# Cranial versus spinal motor neurons derived from mouse embryonic stem cells

Two populations of motor neurons were made from mouse embryonic stem cells. Cranial motor neurons were produced by induced expression of the transcription factors Ngn2, Isl1 and Phox2a, and spinal motor neurons by Ngn2, Isl1 and Lhx3. Both cultures were untreated and sampled at the start of a stress time course. In ALS, the cranial motor neurons that control eye movement are largely spared, whereas spinal motor neurons degenerate.

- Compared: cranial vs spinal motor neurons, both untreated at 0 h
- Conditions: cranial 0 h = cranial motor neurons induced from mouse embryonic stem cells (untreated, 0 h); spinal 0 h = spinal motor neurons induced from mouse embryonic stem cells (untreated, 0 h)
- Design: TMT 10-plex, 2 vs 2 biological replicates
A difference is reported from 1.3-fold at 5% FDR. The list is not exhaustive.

Of 8437 proteins tested, 137 were higher and 45 lower in “cranial 0 h” than in “spinal 0 h”.

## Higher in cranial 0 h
Heat shock protein beta-8 (Hspb8): 6.1x, 2/2 agree, q=0.002; Follistatin-related protein 1 (Fstl1): 5.6x, 2/2 agree, q=0.008; P2X purinoceptor 3 (P2rx3): 5.5x, 2/2 agree, q=0.005; Guanine nucleotide-binding protein G(I)/G(S)/G(O) subunit gamma-8 (Gng8): 5.5x, 2/2 agree, q=0.005; Paired mesoderm homeobox protein 2B (Phox2b): 5.1x, 2/2 agree, q=0.005; Syncoilin (Sync): 4.4x, 2/2 agree, q=0.005; BDNF/NT-3 growth factors receptor (Ntrk2): 4.3x, 2/2 agree, q=0.004; Ectonucleoside triphosphate diphosphohydrolase 3 (Entpd3): 4.3x, 2/2 agree, q=0.005; Carbohydrate sulfotransferase 7 (Chst7): 4x, 2/2 agree, q=0.004; Neurosecretory protein VGF (Vgf): 4x, 2/2 agree, q=0.03; Tubulin polymerization-promoting protein family member 3 (Tppp3): 3.8x, 2/2 agree, q=0.005; Bifunctional methylenetetrahydrofolate dehydrogenase/cyclohydrolase, mitochondrial (Mthfd2): 3.7x, 2/2 agree, q=0.005; Peripherin (Prph): 3.6x, 2/2 agree, q=0.03; Secretogranin-2 (Scg2): 3.6x, 2/2 agree, q=0.02; Immunoglobulin superfamily containing leucine-rich repeat protein 2 (Islr2): 3.6x, 2/2 agree, q=0.03; Protein S100-A13 (S100a13): 3.6x, 2/2 agree, q=0.006; Potassium voltage-gated channel subfamily A member 1 (Kcna1): 3.5x, 2/2 agree, q=0.03; Sarcalumenin (Srl): 3.4x, 2/2 agree, q=0.005; CD166 antigen (Alcam): 3.4x, 2/2 agree, q=0.02; Phosphoinositide-interacting protein (Pirt): 3.3x, 2/2 agree, q=0.005; Contactin-associated protein like 5-1 (Cntnap5a): 3.2x, 2/2 agree, q=0.005; Netrin-G2 (Ntng2): 3.2x, 2/2 agree, q=0.02; Copine-7 (Cpne7): 3.2x, 2/2 agree, q=0.005; BAG family molecular chaperone regulator 3 (Bag3): 3.1x, 2/2 agree, q=0.006; Tomoregulin-2 (Tmeff2): 3.1x, 2/2 agree, q=0.005; ALK tyrosine kinase receptor (Alk): 3.1x, 2/2 agree, q=0.006; Protocadherin 17 (Pcdh17): 3.1x, 2/2 agree, q=0.01; Sodium channel protein type 7 subunit alpha (Scn7a): 3x, 2/2 agree, q=0.005; Receptor-type tyrosine-protein phosphatase-like N (Ptprn): 3x, 2/2 agree, q=0.03.
Cholinesterase (Bche): 3x, 2/2 agree, q=0.008; Polypeptide N-acetylgalactosaminyltransferase 17 (Galnt17): 2.9x, 2/2 agree, q=0.005; Dimethylaniline monooxygenase [N-oxide-forming] 2 (Fmo2): 2.9x, 2/2 agree, q=0.005; GDNF family receptor alpha-1 (Gfra1): 2.9x, 2/2 agree, q=0.02; Voltage-dependent R-type calcium channel subunit alpha-1E (Cacna1e): 2.9x, 2/2 agree, q=0.01; Dachsous 2 (Drosophila) (Dchs2): 2.9x, 2/2 agree, q=0.02; Tumor necrosis factor receptor superfamily member 16 (Ngfr): 2.9x, 2/2 agree, q=0.03; Sodium channel protein type 9 subunit alpha (Scn9a): 2.8x, 2/2 agree, q=0.006; Galectin-1 (Lgals1): 2.8x, 2/2 agree, q=0.006; Integrin alpha-7 (Itga7): 2.8x, 2/2 agree, q=0.005; Kin of IRRE-like protein 3 (Kirrel3): 2.8x, 2/2 agree, q=0.006; Rho GTPase-activating protein 22 (Arhgap22): 2.7x, 2/2 agree, q=0.006; Thrombospondin type-1 domain-containing protein 7B (Thsd7b): 2.7x, 2/2 agree, q=0.005; High affinity nerve growth factor receptor (Ntrk1): 2.7x, 2/2 agree, q=0.02; TBC1 domain family member 14 (Tbc1d14): 2.7x, 2/2 agree, q=0.01; Galanin peptides (Gal): 2.7x, 2/2 agree, q=0.005; Homeobox protein Nkx-6.1 (Nkx6-1): 2.7x, 2/2 agree, q=0.03; Insulin-like growth factor-binding protein-like 1 (Igfbpl1): 2.6x, 2/2 agree, q=0.01; Long-chain-fatty-acid--CoA ligase 1 (Acsl1): 2.6x, 2/2 agree, q=0.006; Polypeptide N-acetylgalactosaminyltransferase (Galnt9): 2.6x, 2/2 agree, q=0.006; Synaptotagmin-2 (Syt2): 2.6x, 2/2 agree, q=0.006; RNA-binding Raly-like protein (Ralyl): 2.6x, 2/2 agree, q=0.006; Alpha-synuclein (Snca): 2.6x, 2/2 agree, q=0.009; Inactive dipeptidyl peptidase 10 (Dpp10): 2.5x, 2/2 agree, q=0.03; Oncostatin-M-specific receptor subunit beta (Osmr): 2.5x, 2/2 agree, q=0.04; Disks large-associated protein 2 (Dlgap2): 2.5x, 2/2 agree, q=0.005; Guanine nucleotide-binding protein G(t) subunit alpha-3 (Gnat3): 2.5x, 2/2 agree, q=0.008; Dorsal root ganglia homeobox protein (Drgx): 2.5x, 2/2 agree, q=0.005; Ephrin type-A receptor 5 (Epha5): 2.5x, 2/2 agree, q=0.02.
Neurensin-1 (Nrsn1): 2.5x, 2/2 agree, q=0.006; Fibroblast growth factor 13 (Fgf13): 2.5x, 2/2 agree, q=0.03; Disintegrin and metalloproteinase domain-containing protein 12 (Adam12): 2.4x, 2/2 agree, q=0.006; Transmembrane protein 176B (Tmem176b): 2.4x, 2/2 agree, q=0.01; Guanine nucleotide-binding protein subunit alpha-14 (Gna14): 2.4x, 2/2 agree, q=0.006; Protein mab-21-like 2 (Mab21l2): 2.4x, 2/2 agree, q=0.008; Shootin-1 (Shtn1): 2.4x, 2/2 agree, q=0.03; Protein kinase C epsilon type (Prkce): 2.3x, 2/2 agree, q=0.02; Attractin-like protein 1 (Atrnl1): 2.3x, 2/2 agree, q=0.04; Annexin A5 (Anxa5): 2.3x, 2/2 agree, q=0.02; Interferon-induced transmembrane protein 2 (Ifitm2): 2.3x, 2/2 agree, q=0.03; Cationic amino acid transporter 3 (Slc7a3): 2.3x, 2/2 agree, q=0.03; Nuclear receptor coactivator 7 (Ncoa7): 2.3x, 2/2 agree, q=0.05; Low-density lipoprotein receptor (Ldlr): 2.3x, 2/2 agree, q=0.04; Voltage-dependent calcium channel subunit alpha-2/delta-3 (Cacna2d3): 2.2x, 2/2 agree, q=0.03; Ras association domain-containing protein 4 (Rassf4): 2.2x, 2/2 agree, q=0.02; Transforming growth factor beta-3 proprotein (Tgfb3): 2.2x, 2/2 agree, q=0.02; Suppression of tumorigenicity 18 protein (St18): 2.2x, 2/2 agree, q=0.02; Neuronal vesicle trafficking-associated protein 2 (Nsg2): 2.2x, 2/2 agree, q=0.03; Integrin alpha-4 (Itga4): 2.2x, 2/2 agree, q=0.02; Netrin receptor UNC5C (Unc5c): 2.2x, 2/2 agree, q=0.02; Talin-2 (Tln2): 2.2x, 2/2 agree, q=0.02; Plexin-A4 (Plxna4): 2.2x, 2/2 agree, q=0.02; Integrin alpha-6 (Itga6): 2.1x, 2/2 agree, q=0.01; Very long chain fatty acid elongase 7 (Elovl7): 2.1x, 2/2 agree, q=0.01; Phosphodiesterase (Pde4b): 2.1x, 2/2 agree, q=0.03; Ankyrin-2 (Ank2): 2.1x, 2/2 agree, q=0.03; Protein sidekick-2 (Sdk2): 2x, 2/2 agree, q=0.01; Myelin protein zero-like protein 1 (Mpzl1): 2x, 2/2 agree, q=0.02.
Broad substrate specificity ATP-binding cassette transporter ABCG2 (Abcg2): 2x, 2/2 agree, q=0.01; Transient receptor potential cation channel subfamily V member 2 (Trpv2): 2x, 2/2 agree, q=0.02; Septin-6 (Septin6): 2x, 2/2 agree, q=0.02; Receptor-type tyrosine-protein phosphatase N2 (Ptprn2): 2x, 2/2 agree, q=0.01; cGMP-dependent protein kinase 1 (Prkg1): 2x, 2/2 agree, q=0.03; Plexin-D1 (Plxnd1): 2x, 2/2 agree, q=0.02; Procollagen galactosyltransferase 2 (Colgalt2): 1.9x, 2/2 agree, q=0.04; Protein PET100 homolog, mitochondrial (Pet100): 1.9x, 2/2 agree, q=0.04; PEX5-related protein (Pex5l): 1.9x, 2/2 agree, q=0.04; Cartilage acidic protein 1 (Crtac1): 1.9x, 2/2 agree, q=0.05; Synaptotagmin-13 (Syt13): 1.9x, 2/2 agree, q=0.04; Long-chain-fatty-acid--CoA ligase 5 (Acsl5): 1.9x, 2/2 agree, q=0.03; Receptor-type tyrosine-protein phosphatase zeta (Ptprz1): 1.9x, 2/2 agree, q=0.05; CaM kinase-like vesicle-associated protein (Camkv): 1.8x, 2/2 agree, q=0.03; Voltage-dependent calcium channel subunit alpha-2/delta-2 (Cacna2d2): 1.8x, 2/2 agree, q=0.04; Signal peptide, CUB and EGF-like domain-containing protein 1 (Scube1): 1.8x, 2/2 agree, q=0.02; Phospholipid-transporting ATPase IH (Atp11a): 1.8x, 2/2 agree, q=0.03; Netrin-G1 (Ntng1): 1.8x, 2/2 agree, q=0.02; Transmembrane protein 164 (Tmem164): 1.8x, 2/2 agree, q=0.03; Solute carrier organic anion transporter family member 4A1 (Slco4a1): 1.8x, 2/2 agree, q=0.04; Proteinase-activated receptor 1 (F2r): 1.8x, 2/2 agree, q=0.03; Tapasin-related protein (Tapbpl): 1.8x, 2/2 agree, q=0.03; Receptor-type tyrosine-protein phosphatase O (Ptpro): 1.8x, 2/2 agree, q=0.04; Integral membrane protein 2C (Itm2c): 1.8x, 2/2 agree, q=0.02; Guanine nucleotide-binding protein subunit beta-4 (Gnb4): 1.8x, 2/2 agree, q=0.02; Ras-related protein R-Ras (Rras): 1.8x, 2/2 agree, q=0.02; Plasma membrane calcium-transporting ATPase 4 (Atp2b4): 1.8x, 2/2 agree, q=0.04; Beta-parvin (Parvb): 1.7x, 2/2 agree, q=0.04; Core-binding factor subunit beta (Cbfb): 1.7x, 2/2 agree, q=0.02.
Protein-arginine deiminase type-2 (Padi2): 1.7x, 2/2 agree, q=0.03; Gamma-aminobutyric acid receptor-associated protein-like 1 (Gabarapl1): 1.7x, 2/2 agree, q=0.03; Probable thioesterase PNKD (Pnkd): 1.7x, 2/2 agree, q=0.03; Oxysterol-binding protein-related protein 3 (Osbpl3): 1.7x, 2/2 agree, q=0.04; Guanylate cyclase soluble subunit beta-1 (Gucy1b1): 1.7x, 2/2 agree, q=0.03; V-set and transmembrane domain-containing protein 2-like protein (Vstm2l): 1.7x, 2/2 agree, q=0.03; Tubulin polyglutamylase TTLL7 (Ttll7): 1.7x, 2/2 agree, q=0.05; Phospholipid-transporting ATPase IB (Atp8a2): 1.7x, 2/2 agree, q=0.04; Synaptic vesicle membrane protein VAT-1 homolog-like (Vat1l): 1.7x, 2/2 agree, q=0.03; EEIG family member 2 (Eeig2): 1.7x, 2/2 agree, q=0.05; Caspase recruitment domain-containing protein 19 (Card19): 1.7x, 2/2 agree, q=0.03; Ras-associating and dilute domain-containing protein (Radil): 1.6x, 2/2 agree, q=0.03; Sodium/potassium-transporting ATPase subunit beta-1 (Atp1b1): 1.6x, 2/2 agree, q=0.04; Growth factor receptor-bound protein 14 (Grb14): 1.6x, 2/2 agree, q=0.04; Gelsolin (Gsn): 1.6x, 2/2 agree, q=0.05; Glutamate receptor 4 (Gria4): 1.6x, 2/2 agree, q=0.04; Golgin subfamily A member 7B (GOLGA7B): 1.6x, 2/2 agree, q=0.04; Sorting nexin-7 (Snx7): 1.6x, 2/2 agree, q=0.04; FH1/FH2 domain-containing protein 3 (Fhod3): 1.6x, 2/2 agree, q=0.05; Serine hydroxymethyltransferase, mitochondrial (Shmt2): 1.6x, 2/2 agree, q=0.04; Neuroendocrine convertase 2 (Pcsk2): 1.5x, 2/2 agree, q=0.05.

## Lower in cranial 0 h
Sodium/bile acid cotransporter 4 (Slc10a4): 5.6x, 2/2 agree, q=0.02; Motor neuron and pancreas homeobox protein 1 (Mnx1): 3.2x, 2/2 agree, q=0.006; Synapse differentiation-inducing gene protein 1 (Syndig1): 3x, 2/2 agree, q=0.005; Protocadherin 9 (Pcdh9): 3x, 2/2 agree, q=0.005; Chondrolectin (Chodl): 2.9x, 2/2 agree, q=0.01; Transforming growth factor beta-2 proprotein (Tgfb2): 2.9x, 2/2 agree, q=0.02; LIM/homeobox protein Lhx3 (Lhx3): 2.8x, 2/2 agree, q=0.005; Netrin receptor DCC (Dcc): 2.8x, 2/2 agree, q=0.02; Neurotrimin (Ntm): 2.7x, 2/2 agree, q=0.01; Gremlin-2 (Grem2): 2.6x, 2/2 agree, q=0.006; Desmin (Des): 2.5x, 2/2 agree, q=0.05.
Multiple epidermal growth factor-like domains protein 11 (Megf11): 2.5x, 2/2 agree, q=0.03; Nucleoporin 62 C-terminal-like (Nup62cl): 2.5x, 2/2 agree, q=0.006; Solute carrier family 12 member 5 (Slc12a5): 2.5x, 2/2 agree, q=0.01; Neuronal tyrosine-phosphorylated phosphoinositide-3-kinase adapter 2 (Nyap2): 2.5x, 2/2 agree, q=0.05; Keratin, type II cytoskeletal 8 (Krt8): 2.4x, 2/2 agree, q=0.008; EGF-like repeat and discoidin I-like domain-containing protein 3 (Edil3): 2.4x, 2/2 agree, q=0.03; Cadherin-11 (Cdh11): 2.2x, 2/2 agree, q=0.02; Fatty acid-binding protein, brain (Fabp7): 2.2x, 2/2 agree, q=0.02; Histidine rich calcium binding protein, isoform CRA_a (Hrc): 2.2x, 2/2 agree, q=0.04; Keratin, type I cytoskeletal 18 (Krt18): 2.2x, 2/2 agree, q=0.01; E3 ubiquitin-protein ligase HECW2 (Hecw2): 2.1x, 2/2 agree, q=0.02.
Insulin receptor substrate 1 (Irs1): 2.1x, 2/2 agree, q=0.01; Ephrin type-A receptor 4 (Epha4): 2x, 2/2 agree, q=0.03; Retinoic acid receptor RXR-gamma (Rxrg): 1.9x, 2/2 agree, q=0.02; Cadherin-13 (Cdh13): 1.9x, 2/2 agree, q=0.05; A-type voltage-gated potassium channel KCND3 (Kcnd3): 1.9x, 2/2 agree, q=0.02; FERM and PDZ domain-containing 3 (Frmpd3): 1.9x, 2/2 agree, q=0.01; KN motif and ankyrin repeat domains 1 (Kank1): 1.9x, 2/2 agree, q=0.02; RNA-binding protein Nova-1 (Nova1): 1.9x, 2/2 agree, q=0.04; KH domain-containing RNA-binding protein QKI (Qki): 1.9x, 2/2 agree, q=0.02; Protein lin-7 homolog A (Lin7a): 1.9x, 2/2 agree, q=0.03; LHFPL tetraspan subfamily member 2 protein (Lhfpl2): 1.8x, 2/2 agree, q=0.03.
Glutamate receptor ionotropic, delta-1 (Grid1): 1.8x, 2/2 agree, q=0.02; cAMP and cAMP-inhibited cGMP 3',5'-cyclic phosphodiesterase 10A (Pde10a): 1.8x, 2/2 agree, q=0.02; Plasma membrane calcium-transporting ATPase 1 (Atp2b1): 1.8x, 2/2 agree, q=0.03; F-box/LRR-repeat protein 7 (Fbxl7): 1.8x, 2/2 agree, q=0.03; Membrane progesterone receptor epsilon (Paqr9): 1.8x, 2/2 agree, q=0.03; Semaphorin-3D (Sema3d): 1.8x, 2/2 agree, q=0.03; VPS10 domain-containing receptor SorCS2 (Sorcs2): 1.8x, 2/2 agree, q=0.04; Very low-density lipoprotein receptor (Vldlr): 1.7x, 2/2 agree, q=0.02; Adenylosuccinate synthetase isozyme 1 (Adss1): 1.7x, 2/2 agree, q=0.03; Microsomal glutathione S-transferase 1 (Mgst1): 1.6x, 2/2 agree, q=0.05; Protein kinase C-binding protein NELL2 (Nell2): 1.6x, 2/2 agree, q=0.05.
High affinity choline transporter 1 (Slc5a7): 1.6x, 2/2 agree, q=0.05.

The cranial neurons carry more Phox2b, a hindbrain motor neuron transcription factor, and more sensory and visceral neuron proteins such as P2rx3 and Ntrk2. The spinal neurons carry more of the spinal motor neuron markers Mnx1 (Hb9), Lhx3 and chondrolectin. Lhx3 is one of the programming factors used for the spinal line, so part of its difference reflects the transgene itself; the higher keratin 8/18 and desmin in spinal cultures suggest some non-neuronal cells there.